Title: Anionic metabolites in freshly isolated mouse splenic NK cells (HILIC negative mode)

NK cells purified from mouse spleen were extracted in cold methanol immediately after isolation. Acidic and polar metabolites were measured by HILIC in negative ion mode.

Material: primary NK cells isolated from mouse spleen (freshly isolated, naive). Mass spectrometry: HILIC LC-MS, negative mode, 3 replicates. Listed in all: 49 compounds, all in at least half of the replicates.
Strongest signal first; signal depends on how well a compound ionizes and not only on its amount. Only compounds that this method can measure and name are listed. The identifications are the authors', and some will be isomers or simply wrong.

Palmitic acid; Taurine; Myristic acid; Stearic acid; Oleic acid; Aspartic acid; Glutamic acid; Phosphoethanolamine; Lactic acid; Glutathione; Malic acid; Urocanic acid; ADP; Glutamine; Pyruvic acid; Histidine; Arachidic acid; Sorbitol; Tyrosine.
Succinic acid; UDP-N-acetylglucosamine; Glutathione disulfide; Uric acid; 2-Hydroxyglutaric acid; Glucose; 2-Oxoglutaric acid; UDP; Fructose; Tryptophan; cis-Aconitic acid; GDP; UMP; GMP; Adenine; Glycerol 3-phosphate; Citric acid or Isocitric acid; Fumaric acid; CDP.
N-Acetylglutamic acid; IMP; Glucose 6-phosphate; Phosphoenolpyruvic acid; Phosphoserine; N-Acetylglucosamine phosphate; Hypotaurine: found in 2 of 3; UDP-glucuronic acid: found in 2 of 3; Fructose 6-phosphate; Cytidine: found in 2 of 3; Guanosine: found in 2 of 3.

Palmitic acid leads, followed by taurine and the free fatty acids myristic, stearic and oleic acid, ahead of aspartate and glutamate. Fatty acids ionize strongly in this mode and may partly reflect background from plasticware.